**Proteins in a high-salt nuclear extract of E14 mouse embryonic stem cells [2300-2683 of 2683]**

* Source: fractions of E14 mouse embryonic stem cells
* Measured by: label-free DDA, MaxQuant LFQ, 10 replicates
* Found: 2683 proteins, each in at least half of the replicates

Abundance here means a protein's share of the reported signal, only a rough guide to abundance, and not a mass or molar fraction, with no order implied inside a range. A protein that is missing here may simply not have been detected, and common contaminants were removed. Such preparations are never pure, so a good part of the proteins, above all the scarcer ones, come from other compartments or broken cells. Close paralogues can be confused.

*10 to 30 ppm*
* Aar2, Protein AAR2 homolog
* Acaca, Acetyl-CoA carboxylase 1 — usual location: cytoplasm and cytosol
* Acad11, Acyl-CoA dehydrogenase family member 11 — usual location: peroxisome and mitochondrion
* Acadvl, Very long-chain specific acyl-CoA dehydrogenase, mitochondrial — usual location: mitochondrion
* Acbd3, Golgi resident protein GCP60 — usual location: Golgi and mitochondrion
* Acsl4, Long-chain-fatty-acid--CoA ligase 4 — usual location: mitochondrion and peroxisome
* Ankrd17, Ankyrin repeat domain-containing protein 17 — usual location: cytoplasm and nucleus
* Anxa7, Annexin A7
* Arid4b, AT-rich interactive domain-containing protein 4B — usual location: nucleus
* Arih1, E3 ubiquitin-protein ligase ARIH1 — usual location: cytoplasm and nucleus
* Arl1, ADP-ribosylation factor-like protein 1 — usual location: Golgi and membrane
* Atf2, Cyclic AMP-dependent transcription factor ATF-2 — usual location: nucleus and cytoplasm
* Atp6v1c1, V-type proton ATPase subunit C 1 — usual location: cytoplasmic vesicle and secretory vesicle
* Atp6v1e1, V-type proton ATPase subunit E 1 — usual location: apical cell membrane and cytoplasmic vesicle
* Atp6v1g1, V-type proton ATPase subunit G 1 — usual location: apical cell membrane
* Bag6, Large proline-rich protein BAG6 — usual location: cytoplasm and cytosol
* Bcap31, B-cell receptor-associated protein 31 — usual location: endoplasmic reticulum
* Bcl6, B-cell lymphoma 6 protein homolog — usual location: nucleus
* Bicral, BRD4-interacting chromatin-remodeling complex-associated protein-like
* Brd9, Bromodomain-containing protein 9 — usual location: nucleus
* Ccdc47, PAT complex subunit CCDC47 — usual location: endoplasmic reticulum and rough endoplasmic reticulum membrane
* Ccnl1, Cyclin-L1 — usual location: nucleus and nucleoplasm
* Ccnt2, Cyclin-T2 — usual location: cytoplasm and perinuclear region
* Cdca5, Sororin — usual location: nucleus and chromosome
* Cebpz, CCAAT/enhancer-binding protein zeta — usual location: nucleus
* Chlsn, Cholesin — usual location: secreted
* Chmp4c, Charged multivesicular body protein 4c — usual location: cytoplasm and cytosol
* Cisd1, CDGSH iron-sulfur domain-containing protein 1 — usual location: mitochondrion
* Clk3, Dual specificity protein kinase CLK3 — usual location: nucleus and cytoplasm
* Cnot10, CCR4-NOT transcription complex subunit 10 — usual location: cytoplasm and nucleus
* Cnot8, CCR4-NOT transcription complex subunit 8 — usual location: cytoplasm and nucleus
* Cript, Cysteine-rich PDZ-binding protein — usual location: cytoplasm and synapse
* Crlf3, Cytokine receptor-like factor 3 — usual location: cytoplasm
* Ctdspl2, CTD small phosphatase-like protein 2
* Cttnbp2nl, CTTNBP2 N-terminal-like protein — usual location: cell projection and lamellipodium
* Cyc1, Cytochrome c1, heme protein, mitochondrial — usual location: mitochondrion
* Cyfip2, Cytoplasmic FMR1-interacting protein 2 — usual location: cytoplasm and nucleus
* Dbr1, Lariat debranching enzyme — usual location: nucleus
* Dcps, m7GpppX diphosphatase — usual location: cytoplasm and nucleus
* Dctpp1, dCTP pyrophosphatase 1 — usual location: cytoplasm and cytosol
* Ddi2, Protein DDI1 homolog 2 — usual location: cytoplasm and cytosol
* Dhfr, Dihydrofolate reductase — usual location: mitochondrion and cytoplasm
* Dhx40, Probable ATP-dependent RNA helicase DHX40
* Dnajc3, DnaJ homolog subfamily C member 3 — usual location: endoplasmic reticulum
* Dock5, Dedicator of cytokinesis protein 5 — usual location: cytoplasm and cell membrane
* Drg2, Developmentally-regulated GTP-binding protein 2 — usual location: nucleus and cytoplasm
* Efl1, Elongation factor-like GTPase 1
* Eif4e2, Eukaryotic translation initiation factor 4E type 2 — usual location: cytoplasm and p-body
* Ell, RNA polymerase II elongation factor ELL — usual location: nucleus and cajal body
* Elmo1, Engulfment and cell motility protein 1 — usual location: cytoplasm and cell membrane
* Emd, Emerin — usual location: nucleus
* Enox1, Ecto-NOX disulfide-thiol exchanger 1 — usual location: cell membrane and secreted
* Epop, Elongin BC and Polycomb repressive complex 2-associated protein — usual location: nucleus and chromosome
* Ercc2, General transcription and DNA repair factor IIH helicase subunit XPD — usual location: nucleus and cytoplasm
* Ero1a, ERO1-like protein alpha — usual location: endoplasmic reticulum and Golgi
* Etv5, ETS translocation variant 5 — usual location: nucleus
* F11r, Junctional adhesion molecule A — usual location: cell junction and tight junction
* FAM120A, Constitutive coactivator of PPAR-gamma-like protein 1 — usual location: cytoplasm and cell membrane
* Fastkd2, FAST kinase domain-containing protein 2, mitochondrial — usual location: mitochondrion
* Fblim1, Filamin-binding LIM protein 1 — usual location: cell junction and focal adhesion
* Fis1, Mitochondrial fission 1 protein — usual location: mitochondrion and peroxisome
* Fkbp2, Peptidyl-prolyl cis-trans isomerase FKBP2 — usual location: endoplasmic reticulum
* Fkbp8, Peptidyl-prolyl cis-trans isomerase FKBP8 — usual location: mitochondrion
* Fmr1, Fragile X messenger ribonucleoprotein 1 — usual location: cytoplasm and cytoplasmic ribonucleoprotein granule
* Fnta, Protein farnesyltransferase/geranylgeranyltransferase type-1 subunit alpha
* Gaa, Lysosomal alpha-glucosidase — usual location: lysosome
* Gabarapl2, Gamma-aminobutyric acid receptor-associated protein-like 2 — usual location: cytoplasmic vesicle and autophagosome
* Gatd1, Glutamine amidotransferase-like class 1 domain-containing protein 1 — usual location: secreted and early endosome
* Gclm, Glutamate--cysteine ligase regulatory subunit
* Gfpt2, Glutamine--fructose-6-phosphate aminotransferase [isomerizing] 2
* Git1, ARF GTPase-activating protein GIT1 — usual location: cytoplasm and presynapse
* Gpatch4, G patch domain-containing protein 4
* Grcc10, Protein C10 — usual location: cytoplasm
* Grhpr, Glyoxylate reductase/hydroxypyruvate reductase
* Grk2, Beta-adrenergic receptor kinase 1 — usual location: cytoplasm and cell membrane
* Grk6, G protein-coupled receptor kinase 6 — usual location: membrane
* Hdac3, Histone deacetylase 3 — usual location: nucleus and chromosome
* Hdgfl3, Hepatoma-derived growth factor-related protein 3 — usual location: nucleus
* Hexim1, Protein HEXIM1 — usual location: nucleus and cytoplasm
* Hibadh, 3-hydroxyisobutyrate dehydrogenase, mitochondrial — usual location: mitochondrion
* Hint2, Adenosine 5'-monophosphoramidase HINT2 — usual location: mitochondrion
* Hmgcs1, Hydroxymethylglutaryl-CoA synthase, cytoplasmic — usual location: cytoplasm
* Hspbap1, HSPB1-associated protein 1 — usual location: cytoplasm
* Icam1, Intercellular adhesion molecule 1 — usual location: membrane
* Igbp1, Immunoglobulin-binding protein 1 — usual location: cytoplasm
* Igfbp2, Insulin-like growth factor-binding protein 2 — usual location: secreted
* Ing1, Inhibitor of growth protein 1 — usual location: nucleus
* Ing2, Inhibitor of growth protein 2 — usual location: nucleus
* Ints15, Integrator complex subunit 15 — usual location: nucleus and chromosome
* Irf2bp1, Interferon regulatory factor 2-binding protein 1 — usual location: nucleus
* Itga3, Integrin alpha-3 — usual location: cell membrane and cell projection
* Itga6, Integrin alpha-6 — usual location: cell membrane
* Jmjd6, Bifunctional arginine demethylase and lysyl-hydroxylase JMJD6 — usual location: nucleus and nucleoplasm
* Kdm3b, Lysine-specific demethylase 3B — usual location: nucleus
* Kgd4, Alpha-ketoglutarate dehydrogenase component 4 — usual location: mitochondrion
* Knop1, Lysine-rich nucleolar protein 1 — usual location: nucleus and nucleolus
* Lactb2, Endoribonuclease LACTB2 — usual location: mitochondrion
* Lamtor3, Ragulator complex protein LAMTOR3 — usual location: late endosome membrane
* Lias, Lipoyl synthase, mitochondrial — usual location: mitochondrion
* M6pr, Cation-dependent mannose-6-phosphate receptor — usual location: lysosome
* Map1lc3b, Microtubule-associated protein 1 light chain 3 beta — usual location: cytoplasmic vesicle and autophagosome membrane
* Mapk3, Mitogen-activated protein kinase 3 — usual location: cytoplasm and nucleus
* Mcts2, Malignant T-cell-amplified sequence 2 — usual location: cytoplasm
* Med20, Mediator of RNA polymerase II transcription subunit 20 — usual location: nucleus
* Med21, Mediator of RNA polymerase II transcription subunit 21 — usual location: nucleus
* Med22, Mediator of RNA polymerase II transcription subunit 22 — usual location: nucleus
* Med8, Mediator of RNA polymerase II transcription subunit 8 — usual location: nucleus
* Melk, Maternal embryonic leucine zipper kinase — usual location: cell membrane
* Mfge8, Lactadherin — usual location: membrane and secreted
* Mlec, Malectin — usual location: endoplasmic reticulum
* Mms19, MMS19 nucleotide excision repair protein homolog — usual location: nucleus and cytoplasm
* Mnt, Max-binding protein MNT — usual location: nucleus
* Mrpl14, Large ribosomal subunit protein uL14m — usual location: mitochondrion
* Mrpl16, Large ribosomal subunit protein uL16m — usual location: mitochondrion
* Mrpl2, Large ribosomal subunit protein uL2m — usual location: mitochondrion
* Mrpl23, Large ribosomal subunit protein uL23m — usual location: mitochondrion
* Mrpl3, Large ribosomal subunit protein uL3m — usual location: mitochondrion
* Mrpl41, Large ribosomal subunit protein mL41 — usual location: mitochondrion
* Mrpl48, Large ribosomal subunit protein mL48 — usual location: mitochondrion
* Mrpl9, Large ribosomal subunit protein bL9m — usual location: mitochondrion
* Mrps16, Small ribosomal subunit protein bS16m — usual location: mitochondrion
* Mrps6, Small ribosomal subunit protein bS6m — usual location: mitochondrion
* Msh3, DNA mismatch repair protein Msh3
* Mtif2, Translation initiation factor IF-2, mitochondrial — usual location: mitochondrion
* Mtpap, Poly(A) RNA polymerase, mitochondrial — usual location: cytoplasm and mitochondrion
* Mtpn, Myotrophin — usual location: cytoplasm and nucleus
* Mtres1, Mitochondrial transcription rescue factor 1 — usual location: mitochondrion
* Mvp, Major vault protein — usual location: cytoplasm and nucleus
* Myg1, MYG1 exonuclease — usual location: nucleus and nucleoplasm
* Mysm1, Deubiquitinase MYSM1 — usual location: nucleus and cytoplasm
* Naa35, N-alpha-acetyltransferase 35, NatC auxiliary subunit — usual location: cytoplasm
* Nabp1, SOSS complex subunit B2 — usual location: nucleus
* Nae1, NEDD8-activating enzyme E1 regulatory subunit — usual location: cell membrane
* Nectin2, Nectin-2 — usual location: cell membrane
* Ngdn, Neuroguidin — usual location: nucleus and nucleolus
* Niban2, Protein Niban 2 — usual location: cytoplasm and cytosol
* Nif3l1, NIF3-like protein 1 — usual location: cytoplasm and nucleus
* Nisch, Nischarin — usual location: cell membrane and cytoplasm
* Nom1, Nucleolar MIF4G domain-containing protein 1 — usual location: nucleus and nucleolus
* Nop53, Ribosome biogenesis protein NOP53 — usual location: nucleus and nucleolus
* Nsmce1, Non-structural maintenance of chromosomes element 1 homolog — usual location: nucleus and chromosome
* Nsrp1, Nuclear speckle splicing regulatory protein 1 — usual location: nucleus
* Nudcd1, NudC domain-containing protein 1 — usual location: cytoplasm and nucleus
* Nudcd2, NudC domain-containing protein 2 — usual location: chromosome and centromere
* Osbpl11, Oxysterol-binding protein-related protein 11 — usual location: late endosome membrane and Golgi
* Oxnad1, Oxidoreductase NAD-binding domain-containing protein 1
* Pak2, Serine/threonine-protein kinase PAK 2 — usual location: cytoplasm and nucleus
* Palld, Palladin — usual location: cytoplasm and cytoskeleton
* Papolg, Poly(A) polymerase gamma — usual location: nucleus
* Pcgf2, Polycomb group RING finger protein 2 — usual location: nucleus
* Pcm1, Pericentriolar material 1 protein — usual location: cytoplasm and cytoskeleton
* Pcmt1, Protein-L-isoaspartate(D-aspartate) O-methyltransferase — usual location: cytoplasm and cytosol
* Pecam1, Platelet endothelial cell adhesion molecule — usual location: cell membrane and membrane raft
* Pex19, Peroxisomal biogenesis factor 19 — usual location: cytoplasm and peroxisome
* Pfdn1, Prefoldin subunit 1
* Pfdn6, Prefoldin subunit 6
* Pgls, 6-phosphogluconolactonase — usual location: cytoplasm
* Phrf1, PHD and RING finger domain-containing protein 1
* Pias2, E3 SUMO-protein ligase PIAS2 — usual location: nucleus and pml body
* Pip4k2c, Phosphatidylinositol 5-phosphate 4-kinase type-2 gamma — usual location: endoplasmic reticulum and cytoplasm
* Plekha7, Pleckstrin homology domain-containing family A member 7 — usual location: cell junction and adherens junction
* Plekhf2, Pleckstrin homology domain-containing family F member 2 — usual location: early endosome membrane and endoplasmic reticulum
* Plin3, Perilipin-3 — usual location: lipid droplet and endosome membrane
* Pmm1, Phosphomannomutase 1 — usual location: cytoplasm
* Ppp1r2, Protein phosphatase inhibitor 2
* Ppp4r2, Serine/threonine-protein phosphatase 4 regulatory subunit 2 — usual location: cytoplasm and cytoskeleton
* Ppp5c, Serine/threonine-protein phosphatase 5 — usual location: nucleus and cytoplasm
* Prkar1a, cAMP-dependent protein kinase type I-alpha regulatory subunit — usual location: cell membrane
* Psme1, Proteasome activator complex subunit 1
* Psmg1, Proteasome assembly chaperone 1 — usual location: cytoplasm and endoplasmic reticulum
* Ptcd2, Pentatricopeptide repeat-containing protein 2, mitochondrial — usual location: mitochondrion
* Ptrh2, Peptidyl-tRNA hydrolase 2, mitochondrial — usual location: mitochondrion
* Pus7, Pseudouridylate synthase 7 homolog — usual location: nucleus
* Q8R3Y5, Uncharacterized protein C19orf47 homolog
* Rab10, Ras-related protein Rab-10 — usual location: cytoplasmic vesicle membrane and Golgi
* Rab5a, Ras-related protein Rab-5A — usual location: cell membrane and early endosome membrane
* Rangrf, Ran guanine nucleotide release factor — usual location: nucleus and cytoplasm
* Rbm47, RNA-binding protein 47 — usual location: nucleus and cytoplasm
* Rbmx2, RNA-binding motif protein, X-linked 2 — usual location: nucleus
* Recql5, ATP-dependent DNA helicase Q5 — usual location: nucleus and nucleoplasm
* Rlim, E3 ubiquitin-protein ligase RLIM — usual location: nucleus
* Rnaseh2c, Ribonuclease H2 subunit C — usual location: nucleus
* Rnf138, E3 ubiquitin-protein ligase RNF138 — usual location: chromosome
* Rnf213, E3 ubiquitin-protein ligase RNF213 — usual location: cytoplasm and cytosol
* Rpp40, Ribonuclease P protein subunit p40 — usual location: nucleus and nucleolus
* Rprd1a, Regulation of nuclear pre-mRNA domain-containing protein 1A — usual location: nucleus
* Rreb1, Ras-responsive element-binding protein 1 — usual location: nucleus
* Samd1, Sterile alpha motif domain-containing protein 1 — usual location: nucleus and chromosome
* Sar1b, Small COPII coat GTPase SAR1B — usual location: endoplasmic reticulum and Golgi
* Sbno1, Protein strawberry notch homolog 1 — usual location: nucleus
* Scamp3, Secretory carrier-associated membrane protein 3 — usual location: membrane
* Sgf29, SAGA-associated factor 29 — usual location: nucleus
* Sgpl1, Sphingosine-1-phosphate lyase 1 — usual location: endoplasmic reticulum
* Sh3pxd2b, SH3 and PX domain-containing protein 2B — usual location: cytoplasm and cell projection
* Sirt6, NAD-dependent protein deacylase sirtuin-6 — usual location: nucleus and chromosome
* Six4, Homeobox protein SIX4 — usual location: nucleus and cytoplasm
* Ska1, SKA complex subunit 1 — usual location: cytoplasm and cytoskeleton
* Ska2, SKA complex subunit 2 — usual location: cytoplasm and cytoskeleton
* Skp2, S-phase kinase-associated protein 2 — usual location: cytoplasm and nucleus
* Slain2, SLAIN motif-containing protein 2 — usual location: cytoplasm and cytoskeleton
* Smarcc2, SWI/SNF complex subunit SMARCC2 — usual location: nucleus
* Snap23, Synaptosomal-associated protein 23 — usual location: cell membrane and synapse
* Snap47, Synaptosomal-associated protein 47 — usual location: endomembrane system and cytoplasm
* Spc24, Kinetochore protein Spc24 — usual location: nucleus and chromosome
* Spout1, 28S rRNA (uridine-N(3))-methyltransferase — usual location: cytoplasm and cytoskeleton
* Spr, Sepiapterin reductase — usual location: cytoplasm
* Spryd4, SPRY domain-containing protein 4
* Stat3, Signal transducer and activator of transcription 3 — usual location: cytoplasm and nucleus
* Stau1, Double-stranded RNA-binding protein Staufen homolog 1 — usual location: cytoplasm and rough endoplasmic reticulum
* Surf4, Surfeit locus protein 4 — usual location: endoplasmic reticulum and Golgi
* Tigar, Fructose-2,6-bisphosphatase TIGAR — usual location: cytoplasm and nucleus
* Timeless, Protein timeless homolog — usual location: nucleus and chromosome
* Timm9, Mitochondrial import inner membrane translocase subunit Tim9 — usual location: mitochondrion
* Tle4/Tle1, Transducin-like enhancer protein 4 — usual location: nucleus
* Tm9sf3, Transmembrane 9 superfamily member 3 — usual location: membrane
* Tmem214, Transmembrane protein 214 — usual location: endoplasmic reticulum
* Tmsb10, Thymosin beta-10 — usual location: cytoplasm and cytoskeleton
* Tom1, Target of Myb1 membrane trafficking protein — usual location: cytoplasm and endosome membrane
* Tomm22, Mitochondrial import receptor subunit TOM22 homolog — usual location: mitochondrion
* Tomm40, Mitochondrial import receptor subunit TOM40 homolog — usual location: mitochondrion
* Tpd52, Tumor protein D52
* Trmt10c, tRNA methyltransferase 10 homolog C — usual location: mitochondrion
* Ttk, Dual specificity protein kinase TTK
* Ttll12, Tubulin--tyrosine ligase-like protein 12 — usual location: cytoplasm and midbody
* Txnip, Thioredoxin-interacting protein — usual location: cytoplasm
* Tyms, Thymidylate synthase — usual location: nucleus and cytoplasm
* Ube2m, NEDD8-conjugating enzyme Ubc12
* Ubl5, Ubiquitin-like protein 5 — usual location: cytoplasm and nucleus
* Ufc1, Ubiquitin-fold modifier-conjugating enzyme 1
* Unc45a, Protein unc-45 homolog A — usual location: cytoplasm and perinuclear region
* Upf2, Regulator of nonsense transcripts 2 — usual location: cytoplasm and perinuclear region
* Vac14, Protein VAC14 homolog — usual location: endosome membrane and microsome membrane
* Vamp3, Vesicle-associated membrane protein 3 — usual location: early endosome membrane and recycling endosome membrane
* Wac, WW domain-containing adapter protein with coiled-coil — usual location: nucleus
* Washc2, WASH complex subunit 2 — usual location: early endosome membrane and cell membrane
* Washc5, WASH complex subunit 5 — usual location: cytoplasm and cytosol
* Xpo5, Exportin-5 — usual location: nucleus and cytoplasm
* Xpo7, Exportin-7 — usual location: cytoplasm and nucleus
* Yes1, Tyrosine-protein kinase Yes — usual location: cell membrane and cytoplasm
* Zfp42, Zinc finger protein 42 — usual location: nucleus
* Zfpl1, Zinc finger protein-like 1 — usual location: Golgi
* Znf512, Zinc finger protein 512 — usual location: nucleus
* Znf516, Zinc finger protein 516 — usual location: nucleus
* Znf740, Zinc finger protein 740 — usual location: nucleus
* Znhit6, Box C/D snoRNA protein 1
* Zscan10, Zinc finger and SCAN domain-containing protein 10 — usual location: nucleus

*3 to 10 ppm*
* Abracl, Costars family protein ABRACL
* Abt1, Activator of basal transcription 1 — usual location: nucleus and nucleolus
* Acot7, Cytosolic acyl coenzyme A thioester hydrolase — usual location: cytoplasm and cytosol
* Acsl3, Fatty acid CoA ligase Acsl3 — usual location: mitochondrion and peroxisome
* Actr10, Actin-related protein 10 — usual location: cytoplasm and cytoskeleton
* Agrn, Agrin — usual location: synapse and cell membrane
* Ak1, Adenylate kinase isoenzyme 1 — usual location: cytoplasm
* Ankle2, Ankyrin repeat and LEM domain-containing protein 2 — usual location: endoplasmic reticulum
* Anxa11, Annexin A11 — usual location: cytoplasm and melanosome
* Arb2a, Cotranscriptional regulator ARB2A — usual location: nucleus and cytoplasm
* Arf4, ADP-ribosylation factor 4 — usual location: Golgi and membrane
* Armc10, Armadillo repeat-containing protein 10 — usual location: endoplasmic reticulum and mitochondrion
* Atp5mj, ATP synthase F(0) complex subunit j, mitochondrial — usual location: mitochondrion
* Aurkc, Aurora kinase C — usual location: nucleus and chromosome
* Babam2, BRISC and BRCA1-A complex member 2 — usual location: cytoplasm and nucleus
* Bpnt2, Golgi-resident adenosine 3',5'-bisphosphate 3'-phosphatase — usual location: Golgi
* Brcc3, Lys-63-specific deubiquitinase BRCC36 — usual location: nucleus and cytoplasm
* Bst2, Bone marrow stromal antigen 2 — usual location: Golgi and cell membrane
* C1d, Nuclear nucleic acid-binding protein C1D — usual location: nucleus and cytoplasm
* Caap1, Caspase activity and apoptosis inhibitor 1
* Casz1, Zinc finger protein castor homolog 1 — usual location: nucleus
* Cdk5rap3, CDK5 regulatory subunit-associated protein 3 — usual location: endoplasmic reticulum and cytoplasm
* Cenpu, Centromere protein U — usual location: cytoplasm and nucleus
* Cfl2, Cofilin-2 — usual location: nucleus and cytoplasm
* Clic1, Chloride intracellular channel protein 1 — usual location: nucleus and cytoplasm
* Cmpk1, UMP-CMP kinase — usual location: nucleus and cytoplasm
* Cpne3, Copine-3 — usual location: nucleus and cytoplasm
* Cryzl1, Quinone oxidoreductase-like protein 1 — usual location: early endosome
* Dctn3, Dynactin subunit 3 — usual location: cytoplasm and cytoskeleton
* Degs1, Sphingolipid delta(4)-desaturase DES1 — usual location: mitochondrion and endoplasmic reticulum
* Dgcr8, Microprocessor complex subunit DGCR8 — usual location: nucleus and nucleolus
* Dhrs7b, Dehydrogenase/reductase SDR family member 7B — usual location: endoplasmic reticulum
* Dip2b, Disco-interacting protein 2 homolog B — usual location: cell projection and dendrite
* Dlg3, Disks large homolog 3
* DSCC1, Sister chromatid cohesion protein DCC1 — usual location: nucleus
* Dtd2, D-aminoacyl-tRNA deacylase 2 — usual location: cytoplasm
* Ehmt2, Histone-lysine N-methyltransferase EHMT2 — usual location: nucleus and chromosome
* Elavl2/Elavl4, ELAV-like protein 2
* Emc2, ER membrane protein complex subunit 2 — usual location: endoplasmic reticulum
* Esyt1, Extended synaptotagmin-1 — usual location: endoplasmic reticulum and cell membrane
* Exoc5, Exocyst complex component 5 — usual location: cytoplasm and midbody
* Exoc7, Exocyst complex component 7 — usual location: cytoplasm and cytosol
* Exoc8, Exocyst complex component 8 — usual location: cytoplasm and perinuclear region
* Fkbp5, Peptidyl-prolyl cis-trans isomerase FKBP5 — usual location: cytoplasm and nucleus
* Folr1, Folate receptor alpha — usual location: cell membrane and apical cell membrane
* Fyttd1, UAP56-interacting factor — usual location: nucleus and nucleoplasm
* Gab1, GRB2-associated-binding protein 1
* Gna13, Guanine nucleotide-binding protein subunit alpha-13 — usual location: membrane and melanosome
* Gpatch11, G patch domain-containing protein 11 — usual location: chromosome and centromere
* Guk1, Guanylate kinase — usual location: photoreceptor inner segment and cytoplasm
* Haus3, HAUS augmin-like complex subunit 3 — usual location: cytoplasm and cytoskeleton
* Haus5, HAUS augmin-like complex subunit 5 — usual location: cytoplasm and cytoskeleton
* Hpcal1/Hpca, Hippocalcin-like protein 1 — usual location: membrane
* Hspbp1, Hsp70-binding protein 1
* Ifitm2, Interferon-induced transmembrane protein 2 — usual location: cell membrane and lysosome
* Ipo9, Importin-9 — usual location: cytoplasm and nucleus
* Med19, Mediator of RNA polymerase II transcription subunit 19 — usual location: nucleus
* Med31, Mediator of RNA polymerase II transcription subunit 31 — usual location: nucleus
* Mitd1, MIT domain-containing protein 1 — usual location: late endosome membrane and midbody
* Mob1a/Mob1b, MOB kinase activator 1A
* Mpp1, 55 kDa erythrocyte membrane protein — usual location: cell membrane and cell projection
* Mrpl20, Large ribosomal subunit protein bL20m — usual location: mitochondrion
* Mrps24, Small ribosomal subunit protein uS3m — usual location: mitochondrion
* Mtg1, Mitochondrial ribosome-associated GTPase 1 — usual location: mitochondrion
* Mtss1, Protein MTSS 1 — usual location: cytoplasm and cytoskeleton
* Nabp2, SOSS complex subunit B1 — usual location: nucleus
* Nde1, Nuclear distribution protein nudE homolog 1 — usual location: cytoplasm and cytoskeleton
* Ndufs3, NADH dehydrogenase [ubiquinone] iron-sulfur protein 3, mitochondrial — usual location: mitochondrion
* Nol7, U3 small nucleolar RNA-associated protein NOL7 — usual location: nucleus and nucleolus
* Nrde2, Nuclear exosome regulator NRDE2 — usual location: nucleus and nucleolus
* P4ha1, Prolyl 4-hydroxylase subunit alpha-1 — usual location: endoplasmic reticulum
* Pald1, Paladin — usual location: cytoplasm and cytosol
* Pdcd6ip, Programmed cell death 6-interacting protein — usual location: cytoplasm and cytosol
* Pgp, Glycerol-3-phosphate phosphatase
* Pgrmc2, Membrane-associated progesterone receptor component 2 — usual location: membrane and nucleus
* Phlda2, Pleckstrin homology-like domain family A member 2 — usual location: cytoplasm and membrane
* Plcd1, 1-phosphatidylinositol 4,5-bisphosphate phosphodiesterase delta-1
* Plpbp, Pyridoxal phosphate homeostasis protein
* Pold3, DNA polymerase delta subunit 3 — usual location: cytoplasm and nucleus
* Pole4, DNA polymerase epsilon subunit 4 — usual location: nucleus
* Por, NADPH--cytochrome P450 reductase — usual location: endoplasmic reticulum
* Ppfibp1, Liprin-beta-1 — usual location: cytoplasm and cell cortex
* Psmd5, 26S proteasome non-ATPase regulatory subunit 5
* Psme2, Proteasome activator complex subunit 2
* Psme4, Proteasome activator complex subunit 4 — usual location: cytoplasm and cytosol
* Ptpn1, Tyrosine-protein phosphatase non-receptor type 1 — usual location: endoplasmic reticulum
* Q5XFZ0, UPF0711 protein C18orf21 homolog
* Qrich1, Transcriptional regulator QRICH1 — usual location: nucleus and cytoplasm
* Rab8a, Ras-related protein Rab-8A — usual location: cell membrane and Golgi
* Rap2c, Ras-related protein Rap-2c — usual location: cytoplasm and recycling endosome membrane
* Riok2, Serine/threonine-protein kinase RIO2 — usual location: cytoplasm
* Rpl7l1, Large ribosomal subunit protein uL30-like 1
* Rpp25, Ribonuclease P protein subunit p25 — usual location: nucleus and nucleolus
* Rrp7a, Ribosomal RNA-processing protein 7 homolog A — usual location: nucleus and nucleolus
* S100a11, Protein S100-A11 — usual location: cytoplasm and nucleus
* Sacm1l, Phosphatidylinositol-3-phosphatase SAC1 — usual location: endoplasmic reticulum and Golgi
* Sh3bp1, SH3 domain-binding protein 1 — usual location: cell projection and cell junction
* Slc38a4, Sodium-coupled neutral amino acid transporter 4 — usual location: cell membrane and cell projection
* Slc4a7, Sodium bicarbonate cotransporter 3 — usual location: basolateral cell membrane and apical cell membrane
* Smg6, Telomerase-binding protein EST1A — usual location: nucleus and nucleolus
* Snf8, Vacuolar-sorting protein SNF8 — usual location: cytoplasm and endosome membrane
* Sox15, Transcription factor SOX-15 — usual location: nucleus
* Spindoc, Spindlin interactor and repressor of chromatin-binding protein — usual location: nucleus and chromosome
* Stk38, Serine/threonine-protein kinase 38 — usual location: nucleus and cytoplasm
* Stt3b, Dolichyl-diphosphooligosaccharide--protein glycosyltransferase subunit STT3B — usual location: endoplasmic reticulum
* Stub1, E3 ubiquitin-protein ligase CHIP — usual location: cytoplasm and nucleus
* Stxbp2, Syntaxin-binding protein 2
* Swap70, Switch-associated protein 70 — usual location: cytoplasm and cell membrane
* Tbc1d10a, TBC1 domain family member 10A — usual location: cell projection and microvillus
* Tbcb, Tubulin-folding cofactor B — usual location: cytoplasm and cytoskeleton
* Tfb1m, Dimethyladenosine transferase 1, mitochondrial — usual location: mitochondrion
* Tfpt, TCF3 fusion partner homolog — usual location: nucleus
* Thumpd1, THUMP domain-containing protein 1
* Timm50, Mitochondrial import inner membrane translocase subunit TIM50 — usual location: mitochondrion
* Tinf2, TERF1-interacting nuclear factor 2 — usual location: nucleus and chromosome
* Ttc1, Tetratricopeptide repeat protein 1
* Tubgcp2, Gamma-tubulin complex component 2 — usual location: cytoplasm and cytoskeleton
* Uba3, NEDD8-activating enzyme E1 catalytic subunit
* Uba6, Ubiquitin-like modifier-activating enzyme 6
* Ube2o, (E3-independent) E2 ubiquitin-conjugating enzyme UBE2O — usual location: cytoplasm and nucleus
* Ubl7, Ubiquitin-like protein 7
* Ubn2, Ubinuclein-2
* Uqcr10, Cytochrome b-c1 complex subunit 9 — usual location: mitochondrion
* Uqcrh, Cytochrome b-c1 complex subunit 6, mitochondrial — usual location: mitochondrion
* Usp15, Ubiquitin carboxyl-terminal hydrolase 15 — usual location: cytoplasm and nucleus
* Usp26, Ubiquitin carboxyl-terminal hydrolase 26 — usual location: nucleus and cytoplasm
* Vps39, Vam6/Vps39-like protein — usual location: cytoplasm and lysosome
* Wdtc1, WD and tetratricopeptide repeats protein 1
* Xpot, Exportin-T — usual location: nucleus and cytoplasm
* Yju2, Splicing factor YJU2 — usual location: nucleus
* Zfp292, Zinc finger protein 292 — usual location: nucleus
* Znf532, Zinc finger protein 532 — usual location: nucleus
* Znhit3, Zinc finger HIT domain-containing protein 3 — usual location: cytoplasm and nucleus

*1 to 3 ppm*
* Arl6ip5, PRA1 family protein 3 — usual location: endoplasmic reticulum and cell membrane
* Dpf1, Zinc finger protein neuro-d4 — usual location: cytoplasm and nucleus
* Gak, Cyclin-G-associated kinase — usual location: cytoplasm and perinuclear region
* Gpd2, Glycerol-3-phosphate dehydrogenase, mitochondrial — usual location: mitochondrion
* Ube4b, Ubiquitin conjugation factor E4 B — usual location: cytoplasm and nucleus